**Proteins identified in human LNCaP prostate cancer cells expressing rat CMAH [1-223 of 2686]**

LNCaP prostate adenocarcinoma cells were transfected with the rat Cmah gene. The gene encodes CMP-N-acetylneuraminic acid hydroxylase, which converts CMP-Neu5Ac to CMP-Neu5Gc; humans lack this activity because their CMAH gene is inactivated. Expressing the enzyme therefore allows the cells to display the non-human sialic acid Neu5Gc on their glycoproteins. Whole-cell digests were searched for plain peptides and for N- and O-glycopeptides.

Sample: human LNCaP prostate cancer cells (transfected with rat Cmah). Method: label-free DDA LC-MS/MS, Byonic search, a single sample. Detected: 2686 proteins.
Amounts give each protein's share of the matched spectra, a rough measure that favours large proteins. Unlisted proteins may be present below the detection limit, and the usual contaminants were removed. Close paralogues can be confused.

60 kDa heat shock protein, mitochondrial (HSPD1): 1.6%; Glyceraldehyde-3-phosphate dehydrogenase (GAPDH): 0.65%; Histone H4 (H4C1): 0.6%; Non-selective voltage-gated ion channel VDAC1 (VDAC1): 0.58%; ATP synthase F(1) complex subunit beta, mitochondrial (ATP5F1B): 0.53%; Keratin, type I cytoskeletal 18 (KRT18): 0.52%; Keratin, type II cytoskeletal 8 (KRT8): 0.46%; ATP synthase F(1) complex subunit alpha, mitochondrial (ATP5F1A): 0.43%; Histone H2B type 1-L (H2BC13): 0.42%; Actin, cytoplasmic 2 (ACTG1): 0.42%; Endoplasmin (HSP90B1): 0.42%; DNA-dependent protein kinase catalytic subunit (PRKDC): 0.4%; Delta(3,5)-Delta(2,4)-dienoyl-CoA isomerase, mitochondrial (ECH1): 0.36%; Fatty acid synthase (FASN): 0.36%; Prohibitin 1 (PHB1): 0.35%; Histone H2A type 2-A (H2AC18): 0.34%; Myosin-9 (MYH9): 0.32%; Amine oxidase [flavin-containing] A (MAOA): 0.32%; Elongation factor 1-alpha 1 (EEF1A1): 0.31%; Tubulin alpha-1B chain (TUBA1B): 0.3%.
Stress-70 protein, mitochondrial (HSPA9): 0.3%; Tubulin beta chain (TUBB): 0.3%; Fumarate hydratase, mitochondrial (FH): 0.28%; Heterogeneous nuclear ribonucleoproteins A2/B1 (HNRNPA2B1): 0.28%; ADP/ATP translocase 2 (SLC25A5): 0.28%; Leucine-rich PPR motif-containing protein, mitochondrial (LRPPRC): 0.27%; Plectin (PLEC): 0.27%; Alpha-enolase (ENO1): 0.26%; Heat shock protein HSP 90-beta (HSP90AB1): 0.25%; Clathrin heavy chain 1 (CLTC): 0.24%; Heterogeneous nuclear ribonucleoprotein A1 (HNRNPA1): 0.24%; Phosphoenolpyruvate carboxykinase [GTP], mitochondrial (PCK2): 0.24%; Endoplasmic reticulum chaperone BiP (HSPA5): 0.23%; Nuclear mitotic apparatus protein 1 (NUMA1): 0.22%; 10 kDa heat shock protein, mitochondrial (HSPE1): 0.22%; Unconventional myosin-VI (MYO6): 0.21%; Very long-chain specific acyl-CoA dehydrogenase, mitochondrial (ACADVL): 0.21%; Malate dehydrogenase, mitochondrial (MDH2): 0.2%; Desmoplakin (DSP): 0.2%; ATP-dependent RNA helicase A (DHX9): 0.2%.
Non-selective voltage-gated ion channel VDAC2 (VDAC2): 0.2%; Trifunctional enzyme subunit alpha, mitochondrial (HADHA): 0.2%; Heterogeneous nuclear ribonucleoprotein M (HNRNPM): 0.2%; Core histone macro-H2A.1 (MACROH2A1): 0.19%; Hypoxia up-regulated protein 1 (HYOU1): 0.19%; Citrate synthase, mitochondrial (CS): 0.19%; Calreticulin (CALR): 0.19%; Heterogeneous nuclear ribonucleoproteins C1/C2 (HNRNPC): 0.19%; Prelamin-A/C (LMNA): 0.19%; Electron transfer flavoprotein subunit alpha, mitochondrial (ETFA): 0.19%; Lamin-B1 (LMNB1): 0.19%; Glutamate carboxypeptidase 2 (FOLH1): 0.19%; Protein disulfide-isomerase (P4HB): 0.18%; Complement component 1 Q subcomponent-binding protein, mitochondrial (C1QBP): 0.18%; Interleukin enhancer-binding factor 3 (ILF3): 0.18%; Aspartate aminotransferase, mitochondrial (GOT2): 0.18%; Heterogeneous nuclear ribonucleoprotein K (HNRNPK): 0.18%; Pre-mRNA-processing-splicing factor 8 (PRPF8): 0.17%; Elongation factor 2 (EEF2): 0.17%; Cytoplasmic dynein 1 heavy chain 1 (DYNC1H1): 0.17%.
Cathepsin D (CTSD): 0.17%; Protein disulfide-isomerase A3 (PDIA3): 0.17%; Pyruvate kinase PKM (PKM): 0.17%; E3 SUMO-protein ligase RanBP2 (RANBP2): 0.16%; Creatine kinase B-type (CKB): 0.16%; Lon protease homolog, mitochondrial (LONP1): 0.16%; Bifunctional glutamate/proline--tRNA ligase (EPRS1): 0.16%; Heat shock cognate 71 kDa protein (HSPA8): 0.16%; Elongation factor Tu, mitochondrial (TUFM): 0.16%; Transport and Golgi organization protein 1 homolog (MIA3): 0.16%; Serine hydroxymethyltransferase, mitochondrial (SHMT2): 0.16%; U5 small nuclear ribonucleoprotein 200 kDa helicase (SNRNP200): 0.16%; Isocitrate dehydrogenase [NADP], mitochondrial (IDH2): 0.15%; ADP/ATP translocase 3 (SLC25A6): 0.15%; Sodium/potassium-transporting ATPase subunit alpha-1 (ATP1A1): 0.15%; Fructose-bisphosphate aldolase A (ALDOA): 0.15%; Transitional endoplasmic reticulum ATPase (VCP): 0.15%; Polypyrimidine tract-binding protein 1 (PTBP1): 0.15%; Filamin-B (FLNB): 0.15%; Splicing factor, proline- and glutamine-rich (SFPQ): 0.15%.
Peptidyl-prolyl cis-trans isomerase A (PPIA): 0.15%; 3-hydroxyacyl-CoA dehydrogenase type-2 (HSD17B10): 0.15%; Neutral alpha-glucosidase AB (GANAB): 0.15%; Nucleoprotein TPR (TPR): 0.15%; Catenin alpha-1 (CTNNA1): 0.14%; Myb-binding protein 1A (MYBBP1A): 0.14%; Epoxide hydrolase 1 (EPHX1): 0.14%; 2-oxoglutarate dehydrogenase complex component E1 (OGDH): 0.14%; Isoleucine--tRNA ligase, mitochondrial (IARS2): 0.14%; Nucleophosmin (NPM1): 0.14%; Dehydrogenase/reductase SDR family member 7 (DHRS7): 0.14%; Heat shock protein 75 kDa, mitochondrial (TRAP1): 0.14%; Peroxisomal multifunctional enzyme type 2 (HSD17B4): 0.13%; Matrin-3 (MATR3): 0.13%; Ankyrin-3 (ANK3): 0.13%; X-ray repair cross-complementing protein 5 (XRCC5): 0.13%; Heterogeneous nuclear ribonucleoprotein U (HNRNPU): 0.13%; Dolichyl-diphosphooligosaccharide--protein glycosyltransferase subunit 1 (RPN1): 0.13%; Dihydrolipoyl dehydrogenase, mitochondrial (DLD): 0.13%; Acetyl-CoA acetyltransferase, mitochondrial (ACAT1): 0.13%.
Sarcoplasmic/endoplasmic reticulum calcium ATPase 2 (ATP2A2): 0.13%; X-ray repair cross-complementing protein 6 (XRCC6): 0.13%; Presequence protease, mitochondrial (PITRM1): 0.13%; Nuclear pore complex protein Nup205 (NUP205): 0.13%; Epiplakin (EPPK1): 0.13%; Glutamate dehydrogenase 1, mitochondrial (GLUD1): 0.13%; Heterogeneous nuclear ribonucleoprotein H (HNRNPH1): 0.13%; MICOS complex subunit MIC60 (IMMT): 0.13%; Stalled ribosome sensor GCN1 (GCN1): 0.12%; Splicing factor 3B subunit 1 (SF3B1): 0.12%; Kinectin (KTN1): 0.12%; Staphylococcal nuclease domain-containing protein 1 (SND1): 0.12%; Transcription intermediary factor 1-beta (TRIM28): 0.12%; Nucleolar RNA helicase 2 (DDX21): 0.12%; Microtubule-associated protein 1B (MAP1B): 0.12%; Hydroxyacyl-coenzyme A dehydrogenase, mitochondrial (HADH): 0.12%; Trifunctional enzyme subunit beta, mitochondrial (HADHB): 0.12%; BOS complex subunit NOMO2 (NOMO2): 0.12%; Non-POU domain-containing octamer-binding protein (NONO): 0.12%; Solute carrier family 25 member 3 (SLC25A3): 0.12%.
Histone H3.2 (H3C15): 0.12%; Eukaryotic initiation factor 4A-I (EIF4A1): 0.11%; Heterogeneous nuclear ribonucleoprotein L (HNRNPL): 0.11%; Mitochondrial 2-oxoglutarate/malate carrier protein (SLC25A11): 0.11%; Nucleolin (NCL): 0.11%; Nucleolar protein 56 (NOP56): 0.11%; Neprilysin (MME): 0.11%; Catalase (CAT): 0.11%; Methanethiol oxidase (SELENBP1): 0.11%; Calnexin (CANX): 0.11%; Interleukin enhancer-binding factor 2 (ILF2): 0.11%; Aconitate hydratase, mitochondrial (ACO2): 0.11%; Prohibitin-2 (PHB2): 0.11%; Alpha-actinin-4 (ACTN4): 0.11%; Heat shock protein beta-1 (HSPB1): 0.11%; D-3-phosphoglycerate dehydrogenase (PHGDH): 0.11%; Heat shock 70 kDa protein 1A (HSPA1A): 0.11%; Ribosome-binding protein 1 (RRBP1): 0.11%; ATP-dependent RNA helicase DHX15 (DHX15): 0.11%; Poly [ADP-ribose] polymerase 1 (PARP1): 0.11%.
Methylmalonate-semialdehyde/malonate-semialdehyde dehydrogenase [acylating], mitochondrial (ALDH6A1): 0.11%; Succinyl-CoA:3-ketoacid coenzyme A transferase 1, mitochondrial (OXCT1): 0.11%; Phosphoglycerate kinase 1 (PGK1): 0.11%; Protein disulfide-isomerase A4 (PDIA4): 0.11%; Acetyl-CoA carboxylase 1 (ACACA): 0.11%; Double-stranded RNA-specific adenosine deaminase (ADAR): 0.11%; Ubiquitin-ribosomal protein eS31 fusion protein (RPS27A): 0.11%; Cytochrome b-c1 complex subunit 1, mitochondrial (UQCRC1): 0.11%; Cullin-associated NEDD8-dissociated protein 1 (CAND1): 0.1%; 14-3-3 protein epsilon (YWHAE): 0.1%; Catenin beta-1 (CTNNB1): 0.1%; Aspartate--tRNA ligase, mitochondrial (DARS2): 0.1%; Electron transfer flavoprotein subunit beta (ETFB): 0.1%; Apoptosis-inducing factor 1, mitochondrial (AIFM1): 0.1%; Heat shock protein HSP 90-alpha (HSP90AA1): 0.1%; Histone H1.4 (H1-4): 0.1%; Lysosome membrane protein 2 (SCARB2): 0.1%; Mitochondrial import receptor subunit TOM70 (TOMM70): 0.1%; 116 kDa U5 small nuclear ribonucleoprotein component (EFTUD2): 0.1%; Nuclear pore membrane glycoprotein 210 (NUP210): 0.1%.
Unconventional myosin-Ic (MYO1C): 0.1%; NADH-ubiquinone oxidoreductase 75 kDa subunit, mitochondrial (NDUFS1): 0.1%; Extended synaptotagmin-1 (ESYT1): 0.1%; Importin subunit beta-1 (KPNB1): 0.097%; Probable ATP-dependent RNA helicase DDX5 (DDX5): 0.097%; Transferrin receptor protein 1 (TFRC): 0.097%; Bifunctional purine biosynthesis protein ATIC (ATIC): 0.097%; Mitochondrial proton/calcium exchanger protein (LETM1): 0.097%; Small ribosomal subunit protein uS3 (RPS3): 0.097%; Ubiquitin-like modifier-activating enzyme 1 (UBA1): 0.094%; Catenin delta-1 (CTNND1): 0.094%; Filamin-A (FLNA): 0.094%; Heterogeneous nuclear ribonucleoprotein A3 (HNRNPA3): 0.094%; Neuroblast differentiation-associated protein AHNAK (AHNAK): 0.094%; Enoyl-CoA hydratase, mitochondrial (ECHS1): 0.094%; Short/branched chain specific acyl-CoA dehydrogenase, mitochondrial (ACADSB): 0.094%; Carnitine O-palmitoyltransferase 2, mitochondrial (CPT2): 0.094%; Dolichyl-diphosphooligosaccharide--protein glycosyltransferase subunit 2 (RPN2): 0.094%; Ras-related protein Rab-1B (RAB1B): 0.094%; Glucose-6-phosphate isomerase (GPI): 0.094%.
NAD-dependent malic enzyme, mitochondrial (ME2): 0.091%; Exportin-2 (CSE1L): 0.091%; Delta-1-pyrroline-5-carboxylate synthase (ALDH18A1): 0.091%; Heterogeneous nuclear ribonucleoprotein R (HNRNPR): 0.091%; Peptidyl-prolyl cis-trans isomerase B (PPIB): 0.091%; Succinate dehydrogenase [ubiquinone] flavoprotein subunit, mitochondrial (SDHA): 0.091%; Lysosomal alpha-glucosidase (GAA): 0.091%; Alanine--tRNA ligase, cytoplasmic (AARS1): 0.091%; Lysosome-associated membrane glycoprotein 2 (LAMP2): 0.091%; Electrogenic aspartate/glutamate antiporter SLC25A13, mitochondrial (SLC25A13): 0.091%; Cytoskeleton-associated protein 4 (CKAP4): 0.091%; ATP-citrate synthase (ACLY): 0.088%; Myosin-10 (MYH10): 0.088%; E3 UFM1-protein ligase 1 (UFL1): 0.088%; Nucleolar protein 58 (NOP58): 0.088%; Polyadenylate-binding protein 1 (PABPC1): 0.088%; T-complex protein 1 subunit theta (CCT8): 0.088%; Leucine--tRNA ligase, cytoplasmic (LARS1): 0.088%; Large ribosomal subunit protein uL4 (RPL4): 0.088%; Lipoamide acyltransferase component of branched-chain alpha-keto acid dehydrogenase complex, mitochondrial (DBT): 0.088%.
L-lactate dehydrogenase A chain (LDHA): 0.088%; Cytosolic non-specific dipeptidase (CNDP2): 0.088%; Peroxiredoxin-6 (PRDX6): 0.088%; Nuclear pore complex protein Nup98-Nup96 (NUP98): 0.088%; Pyruvate carboxylase, mitochondrial (PC): 0.088%; Cytochrome b-c1 complex subunit 2, mitochondrial (UQCRC2): 0.085%; Hexokinase-1 (HK1): 0.085%; Sorbitol dehydrogenase (SORD): 0.085%; Non-selective voltage-gated ion channel VDAC3 (VDAC3): 0.085%; AP-2 complex subunit beta (AP2B1): 0.085%; Inorganic pyrophosphatase 2, mitochondrial (PPA2): 0.085%; Serine/arginine repetitive matrix protein 2 (SRRM2): 0.085%; Rab GDP dissociation inhibitor beta (GDI2): 0.085%; Heat shock 70 kDa protein 4 (HSPA4): 0.085%; Neural cell adhesion molecule 2 (NCAM2): 0.085%; Cation-independent mannose-6-phosphate receptor (IGF2R): 0.085%; Pyrroline-5-carboxylate reductase 1, mitochondrial (PYCR1): 0.083%; NADPH:adrenodoxin oxidoreductase, mitochondrial (FDXR): 0.083%; Heterogeneous nuclear ribonucleoprotein D0 (HNRNPD): 0.083%; Protein disulfide-isomerase A6 (PDIA6): 0.083%.
Spliceosome RNA helicase DDX39B (DDX39B): 0.083%; Plakophilin-3 (PKP3): 0.083%; Eukaryotic translation initiation factor 4 gamma 1 (EIF4G1): 0.083%.

The list is led by common high-abundance cellular proteins, including HSP60, GAPDH, histones, VDAC1, ATP synthase subunits and epithelial keratins 8 and 18. Large proteins such as DNA-PKcs, myosin-9 and plectin rank relatively high, as expected when values are each protein's share of all identified spectra. The search used only human sequences, so peptides specific to the rat CMAH enzyme could not be identified.